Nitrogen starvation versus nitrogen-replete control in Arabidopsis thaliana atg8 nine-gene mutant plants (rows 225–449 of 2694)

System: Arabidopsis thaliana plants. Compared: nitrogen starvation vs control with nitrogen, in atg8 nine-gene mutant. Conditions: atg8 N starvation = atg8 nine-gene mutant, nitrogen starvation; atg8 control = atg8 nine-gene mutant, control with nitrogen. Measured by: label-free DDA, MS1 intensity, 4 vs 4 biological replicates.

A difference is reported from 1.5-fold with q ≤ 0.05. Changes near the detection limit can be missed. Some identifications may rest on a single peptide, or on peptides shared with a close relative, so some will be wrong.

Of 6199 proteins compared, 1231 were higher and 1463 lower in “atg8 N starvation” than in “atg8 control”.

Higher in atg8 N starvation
ABCG34 (ABC transporter G family member 34)  11-fold, 4/4 agree
At4g32940 (Vacuolar-processing enzyme gamma-isozyme)  10-fold, 4/4 agree
NPF8.1 (Protein NRT1/ PTR FAMILY 8.1)  9.9-fold, 4/4 agree
ASMT (Acetylserotonin O-methyltransferase)  9.9-fold, 4/4 agree
TPR4 (Topless-related protein 4)  9.9-fold, 4/4 agree
ENT1 (Equilibrative nucleotide transporter 1)  9.8-fold, 4/4 agree
PME26 (Putative pectinesterase/pectinesterase inhibitor 26)  9.7-fold, 4/4 agree
AOX1A (Ubiquinol oxidase 1a, mitochondrial)  9.5-fold, 4/4 agree
At5g10770 (Aspartyl protease family protein At5g10770)  9.5-fold, 4/4 agree
At4g22110 (Alcohol dehydrogenase-like 5)  9.4-fold, 4/4 agree
At5g23340 ((thale cress) hypothetical protein)  9.4-fold, 4/4 agree
JAL9 (Jacalin-related lectin 9)  9.3-fold, 4/4 agree
PGDH2 (D-3-phosphoglycerate dehydrogenase 2, chloroplastic)  9.1-fold, 4/4 agree
At4g22530 (S-adenosyl-L-methionine-dependent methyltransferases superfamily protein)  9-fold, 4/4 agree
CEP1 (KDEL-tailed cysteine endopeptidase CEP1)  8.7-fold, 4/4 agree
GSTF12 (Glutathione S-transferase F12)  8.6-fold, 4/4 agree
UGT71C1 (Flavonol 3-O-glucosyltransferase UGT71C1)  8.5-fold, 4/4 agree
PNC1 (Peroxisomal adenine nucleotide carrier 1)  8.2-fold, 4/4 agree
NIT2 (Nitrilase 2)  8.1-fold, 4/4 agree
ABCC4 (ABC transporter C family member 4)  8.1-fold, 4/4 agree
SARD4 (Protein SAR DEFICIENT 4)  8.1-fold, 4/4 agree
PXG3 (Probable peroxygenase 3)  8.1-fold, 4/4 agree
CEP2 (KDEL-tailed cysteine endopeptidase CEP2)  8.1-fold, 4/4 agree
At4g37310 (cytochrome P450, family 81, subfamily H, polypeptide 1)  8-fold, 4/4 agree
At5g39120 (Germin-like protein subfamily 1 member 15)  7.8-fold, 4/4 agree
UGE5 (UDP-glucose 4-epimerase 5)  7.7-fold, 4/4 agree
UGT79B4 (UDP-glycosyltransferase 79B4)  7.6-fold, 4/4 agree
4CL2 (4-coumarate--CoA ligase 2)  7.4-fold, 4/4 agree
CCaP3 (Cytosolic calcium-binding protein 3)  7.3-fold, 4/4 agree
RD19C (Probable cysteine protease RD19C)  7.2-fold, 4/4 agree
GSTU24 (Glutathione S-transferase U24)  7.2-fold, 4/4 agree
At2g40800 (AtTim21-like 1)  7.2-fold, 4/4 agree
JAL8 (Jacalin-related lectin 8)  7.1-fold, 4/4 agree
RD21A (Cysteine proteinase RD21A)  7.1-fold, 4/4 agree
LIG1 (DNA ligase 1)  7.1-fold, 4/4 agree
At5g59530 (1-aminocyclopropane-1-carboxylate oxidase homolog 11)  6.9-fold, 4/4 agree
ABCA7 (ABC transporter A family member 7)  6.9-fold, 4/4 agree
At5g28830 (Calcium-binding EF hand family protein)  6.8-fold, 4/4 agree
At4g24100 (Protein kinase domain-containing protein)  6.8-fold, 3/3 agree
ADT5 (Arogenate dehydratase 5, chloroplastic)  6.7-fold, 4/4 agree
DSK2B (Ubiquitin domain-containing protein DSK2b)  6.6-fold, 4/4 agree
FACT (Fatty alcohol:caffeoyl-CoA acyltransferase)  6.6-fold, 4/4 agree
FLA15 (Fasciclin-like arabinogalactan protein 15)  6.5-fold, 4/4 agree
CHS (Chalcone synthase)  6.4-fold, 4/4 agree
GOLS2 (Galactinol synthase 2)  6.4-fold, 4/4 agree
FLA11 (Fasciclin-like arabinogalactan protein 11)  6.3-fold, 4/4 agree
SCPL48 (Serine carboxypeptidase-like 48)  6.2-fold, 4/4 agree
At2g41380 ((thale cress) hypothetical protein)  6.2-fold, 4/4 agree
At1g68330 (At1g68330)  6.2-fold, 4/4 agree
HIT4 (Protein HEAT INTOLERANT 4)  6.1-fold, 4/4 agree
ABCC3 (ABC transporter C family member 3)  6.1-fold, 4/4 agree
RNS3 (Ribonuclease 3)  6.1-fold, 4/4 agree
At5g45490 (Probable disease resistance protein At5g45490)  6.1-fold, 4/4 agree
MSRB9 (Peptide methionine sulfoxide reductase B9)  6-fold, 4/4 agree
RIBF2 (FAD synthetase 2, chloroplastic)  6-fold, 2/2 agree
UPL4 (E3 ubiquitin-protein ligase UPL4)  6-fold, 4/4 agree
At4g33720 (Pathogenesis-related protein 1)  6-fold, 4/4 agree
At5g19140 ((thale cress) hypothetical protein)  6-fold, 4/4 agree
AGAL3 (Alpha-galactosidase 3)  5.8-fold, 4/4 agree
UGT74E2 (UDP-glycosyltransferase 74E2)  5.8-fold, 4/4 agree

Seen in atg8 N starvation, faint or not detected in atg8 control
At1g04970 (Putative BPI/LBP family protein At1g04970)  4/4 replicates
AT5G17070.1  4/4 replicates
CYP71B3 (Cytochrome P450 71B3)  4/4 replicates
At5g37980 (Enoyl reductase (ER) domain-containing protein)  4/4 replicates
At5g40670 (Cystinosin homolog)  4/4 replicates
3AT1 (Coumaroyl-CoA:anthocyanidin 3-O-glucoside-6''-O-coumaroyltransferase 1)  4/4 replicates
AT1G77420.1  4/4 replicates
At3g52640/At3g52650 (Nicastrin)  4/4 replicates
At5g43910 (PfkB-like carbohydrate kinase family protein)  4/4 replicates
At1g15670 (F-box/kelch-repeat protein At1g15670)  4/4 replicates
NUDT2 (Nudix hydrolase 2)  4/4 replicates
At5g54855 (AT1g27100/T7N9_16)  4/4 replicates
ALIS1 (ALA-interacting subunit 1)  4/4 replicates
ATOBGM (Probable GTP-binding protein OBGM, mitochondrial)  4/4 replicates
AT1G51805.1 (stress induced factor 3)  4/4 replicates
TOL4 (TOM1-like protein 4)  4/4 replicates
KU80 (ATP-dependent DNA helicase 2 subunit KU80)  4/4 replicates
AIP2 (E3 ubiquitin-protein ligase AIP2)  4/4 replicates
At3g18510 (Uncharacterized protein)  4/4 replicates
At1g75040 (Pathogenesis-related protein 5)  4/4 replicates
MBF1C (Multiprotein-bridging factor 1c)  4/4 replicates
IAN8 (Immune-associated nucleotide-binding protein 8)  4/4 replicates
PEP6 (Elicitor peptide 6)  4/4 replicates
DLO1 (Protein DMR6-LIKE OXYGENASE 1)  4/4 replicates
At1g74010 (strictosidine synthase)  4/4 replicates
At2g17320 (AT2G17320 protein)  4/4 replicates
At2g03505 (At2g03505)  4/4 replicates
At4g10955 (GDSL esterase/lipase At4g10955)  4/4 replicates
PERK4 (Proline-rich receptor-like protein kinase PERK4)  4/4 replicates
ABCI19 (ABC transporter I family member 19)  4/4 replicates
At3g28580 (AAA-ATPase At3g28580)  4/4 replicates
GOLS1 (Galactinol synthase 1)  4/4 replicates
At2g28990 (Probable leucine-rich repeat receptor-like protein kinase At2g28990)  4/4 replicates
BHLH81 (Transcription factor bHLH81)  4/4 replicates
XGD1 (Xylogalacturonan beta-1,3-xylosyltransferase)  4/4 replicates
At1g34200 (At1g34200/F23M19.12)  4/4 replicates
GOLS7 (Galactinol synthase 7)  4/4 replicates
At1g29020 (Calcium-binding EF-hand family protein)  4/4 replicates
LLG1 (GPI-anchored protein LLG1)  4/4 replicates
At4g33740 (Myb-like protein X)  4/4 replicates
AT1G78880.1  4/4 replicates
PHO1;H3 (Phosphate transporter PHO1 homolog 3)  4/4 replicates
SULTR4;1 (Sulfate transporter 4.1, chloroplastic)  4/4 replicates

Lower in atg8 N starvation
At1g49750 (At1g49750)  15-fold, 4/4 agree
CITRX (Thioredoxin-like protein CITRX, chloroplastic)  14-fold, 4/4 agree
RS2Z33 (Serine/arginine-rich splicing factor RS2Z33)  14-fold, 4/4 agree
At1g66520 (pigment defective 194)  14-fold, 4/4 agree
At5g11240 (Nuclear Glucose-responsive WD40 protein1, GLUCOSE HYPERSENSITIVE 40)  14-fold, 3/3 agree
AT2G35660.1  14-fold, 4/4 agree
SPR1 (Protein SPIRAL1)  14-fold, 2/2 agree
CRD1 (Magnesium-protoporphyrin IX monomethyl ester [oxidative] cyclase, chloroplastic)  14-fold, 4/4 agree
TOC33 (Translocase of chloroplast 33, chloroplastic)  14-fold, 4/4 agree
EXL4 (Protein EXORDIUM-like 4)  14-fold, 4/4 agree
CWINV1 (Beta-fructofuranosidase, insoluble isoenzyme CWINV1)  14-fold, 4/4 agree
At3g10405 (At3g10405)  14-fold, 4/4 agree
At3g19508 (LYR motif-containing protein At3g19508)  13-fold, 4/4 agree
REC2 (Protein REDUCED CHLOROPLAST COVERAGE 2)  13-fold, 4/4 agree
At2g03420 (Uncharacterized protein At2g03420)  13-fold, 4/4 agree
RPS15B (Small ribosomal subunit protein uS19z)  13-fold, 4/4 agree
RBCS-1B (Ribulose bisphosphate carboxylase small subunit 1B, chloroplastic)  13-fold, 4/4 agree
TOPP3 (Serine/threonine-protein phosphatase PP1 isozyme 3)  13-fold, 4/4 agree
At2g37990 (Ribosome biogenesis regulatory protein homolog)  13-fold, 2/2 agree
PER44 (Peroxidase 44)  13-fold, 4/4 agree
PTAC6 (PLASTID TRANSCRIPTIONALLY ACTIVE protein 6, chloroplastic)  13-fold, 4/4 agree
MAP1B (Methionine aminopeptidase 1B, chloroplastic)  12-fold, 4/4 agree
AT1G17100.1 (cytosolic heme (tetrapyrrole) binding protein 1, haem-binding protein 1)  12-fold, 4/4 agree
At4g26870 (Aspartate--tRNA ligase 1, cytoplasmic)  12-fold, 4/4 agree
RPS9C (Small ribosomal subunit protein uS4y)  12-fold, 4/4 agree
XTH4 (Xyloglucan endotransglucosylase/hydrolase protein 4)  12-fold, 4/4 agree
CS26 (S-sulfo-L-cysteine synthase (O-acetyl-L-serine-dependent), chloroplastic)  12-fold, 4/4 agree
At5g14460 (tRNA pseudouridine(55) synthase)  12-fold, 4/4 agree
At2g43610 (Endochitinase At2g43610)  12-fold, 4/4 agree
PRDA1 (Protein PEP-RELATED DEVELOPMENT ARRESTED 1, chloroplastic)  12-fold, 4/4 agree
CAO (Signal recognition particle 43 kDa protein, chloroplastic)  11-fold, 4/4 agree
At5g66470 (GTPase ERA-like, chloroplastic)  11-fold, 4/4 agree
AGP30 (Non-classical arabinogalactan protein 30)  11-fold, 2/2 agree
At1g04800 (At1g04800)  11-fold, 3/3 agree
RHON1 (Rho-N domain-containing protein 1, chloroplastic)  11-fold, 4/4 agree
At4g28300 (Formin-like protein (DUF1421))  11-fold, 4/4 agree
CHX6b (Cation/H(+) antiporter 6B)  11-fold, 3/3 agree
CRR6 (Protein CHLORORESPIRATORY REDUCTION 6, chloroplastic)  11-fold, 4/4 agree
GRP3S (Glycine-rich protein 3 short isoform)  11-fold, 3/3 agree
BDX (Protein BIIDXI)  11-fold, 4/4 agree
BGLU44 (Beta-glucosidase 44)  11-fold, 4/4 agree
AK2 (Aspartokinase 2, chloroplastic)  11-fold, 4/4 agree
At1g33600 (Leucine-rich repeat (LRR) family protein)  11-fold, 4/4 agree
IQD32 (Protein IQ-DOMAIN 32)  11-fold, 4/4 agree
At3g15680 (At3g15680)  10-fold, 3/3 agree
At1g02150 (Pentatricopeptide repeat-containing protein At1g02150)  10-fold, 4/4 agree
ISE2 (DExH-box ATP-dependent RNA helicase DExH15 chloroplastic)  10-fold, 4/4 agree
HHL1 (Protein HHL1, chloroplastic)  10-fold, 4/4 agree
RS41 (Serine/arginine-rich splicing factor RS41)  10-fold, 4/4 agree
At3g55240 (Uncharacterized protein At3g55240)  10-fold, 4/4 agree
EXPA3 (Expansin-A3)  10-fold, 4/4 agree
PTAC12 (Protein PLASTID TRANSCRIPTIONALLY ACTIVE 12, chloroplastic)  10-fold, 4/4 agree
At5g08650 (Translation factor GUF1 homolog, chloroplastic)  9.7-fold, 4/4 agree
AT1G03230.1 (secreted aspartic protease 1)  9.7-fold, 4/4 agree
AT1G05240.1 (Pathogenesis related 9)  9.5-fold, 3/3 agree
SVR3 (Putative elongation factor TypA-like SVR3, chloroplastic)  9.5-fold, 4/4 agree
PER69 (Peroxidase 69)  9.5-fold, 4/4 agree
THIC (Phosphomethylpyrimidine synthase, chloroplastic)  9.4-fold, 4/4 agree
GLP1 (Germin-like protein subfamily 3 member 1)  9.4-fold, 4/4 agree
PRFB1 (Peptide chain release factor PrfB1, chloroplastic)  9.4-fold, 3/3 agree
rpoA (DNA-directed RNA polymerase subunit alpha)  9.4-fold, 4/4 agree

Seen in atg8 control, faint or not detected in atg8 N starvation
CRP1 (Pentatricopeptide repeat-containing protein At5g42310, chloroplastic)  4/4 replicates
At1g01730 (T1N6.14 protein)  4/4 replicates
At3g22421 (Putative F-box protein At3g22421)  4/4 replicates
At3g19810 (Large ribosomal RNA subunit accumulation protein YCED homolog 1, chloroplastic)  4/4 replicates
AL4 (PHD finger protein ALFIN-LIKE 4)  4/4 replicates
At1g04680 (Probable pectate lyase 1)  4/4 replicates
SP1L3 (Protein SPIRAL1-like 3)  4/4 replicates
LPE1 (Protein LOW PHOTOSYNTHETIC EFFICIENCY 1, chloroplastic)  4/4 replicates
At4g24780 (Probable pectate lyase 18)  4/4 replicates
SSRP1 (FACT complex subunit SSRP1)  4/4 replicates
NRPA1 (DNA-directed RNA polymerase I subunit 1)  4/4 replicates
CUV (Pre-mRNA-splicing factor ATP-dependent RNA helicase DEAH7)  4/4 replicates
NOC4 (Protein NUCLEOLAR COMPLEX ASSOCIATED 4)  4/4 replicates
SBT1.2 (Subtilisin-like protease SBT1.2)  4/4 replicates
At3g62820 (Pectinesterase inhibitor domain-containing protein)  4/4 replicates
At3g18050 ((thale cress) hypothetical protein)  4/4 replicates
GFT1 (GDP-fucose transporter 1)  4/4 replicates
At1g71350 (At1g71350)  4/4 replicates
NOP5-1 (Probable nucleolar protein 5-1)  4/4 replicates
TOL5 (TOM1-like protein 5)  4/4 replicates
RFC5 (Replication factor C subunit 5)  4/4 replicates
ARC5 (Dynamin-like protein ARC5)  4/4 replicates
ABCF5 (ABC transporter F family member 5)  4/4 replicates
LCY1 (Lycopene beta cyclase, chloroplastic)  4/4 replicates
At3g09210 (plastid transcriptionally active 13)  4/4 replicates
PYG7 (Tetratricopeptide repeat domain-containing protein PYG7, chloroplastic)  4/4 replicates
GCP1 (Probable tRNA N6-adenosine threonylcarbamoyltransferase, mitochondrial)  4/4 replicates
PCMP-H81 (Pentatricopeptide repeat-containing protein At3g57430, chloroplastic)  4/4 replicates
RH7 (DEAD-box ATP-dependent RNA helicase 7)  4/4 replicates
At5g08400 (Uncharacterized protein)  4/4 replicates
UGT85A5 (UDP-glycosyltransferase 85A5)  4/4 replicates
RECA (DNA repair protein recA homolog 1, chloroplastic)  4/4 replicates
GAT1_2.1 (Putative glutamine amidotransferase GAT1_2.1)  4/4 replicates
SBT3.13 (Subtilisin-like protease SBT3.13)  4/4 replicates
SS2 (Starch synthase 2, chloroplastic/amyloplastic)  4/4 replicates
atpI (ATP synthase subunit a, chloroplastic)  4/4 replicates
AT5G02710.3  4/4 replicates
At1g27430 (GYF domain-containing protein)  4/4 replicates
At1g78860 (EP1-like glycoprotein 4)  4/4 replicates
At2g44710 (RNA-binding (RRM/RBD/RNP motifs) family protein)  4/4 replicates
CRTISO (Prolycopene isomerase, chloroplastic)  4/4 replicates
UBC14 (Ubiquitin-conjugating enzyme E2 14)  4/4 replicates
BCHB (BEACH domain-containing protein B)  4/4 replicates
APT2 (Adenine phosphoribosyltransferase 2)  4/4 replicates
At3g07910 ((thale cress) hypothetical protein)  4/4 replicates
UXT3 (UDP-xylose transporter 3)  4/4 replicates
At5g20600 (AT5g20600/F7C8_190)  4/4 replicates
PER31 (Peroxidase 31)  4/4 replicates
At4g28780 (GDSL esterase/lipase At4g28780)  4/4 replicates
ERF113 (Ethylene-responsive transcription factor ERF113)  4/4 replicates
SNX2B (Sorting nexin 2B)  4/4 replicates
At1g01930 (Uncharacterized protein At1g01930)  4/4 replicates
NOA1 (NO-associated protein 1, chloroplastic/mitochondrial)  4/4 replicates
JMJ31 (Lysine-specific demethylase JMJ31)  4/4 replicates
At2g44370 (At2g44370)  4/4 replicates
At4g02220 (MYND-type domain-containing protein)  4/4 replicates
At1g54530 (EF-hand domain-containing protein)  4/4 replicates
At3g03940 (Photoregulatory Protein Kinase 3, MUT9P-LIKE-KINASE 2, Arabidopsis EL1-like 3)  4/4 replicates
At1g72640 (At1g72640)  4/4 replicates
At4g32610 (Copper ion binding protein)  4/4 replicates
MRL1 (Pentatricopeptide repeat-containing protein MRL1, chloroplastic)  4/4 replicates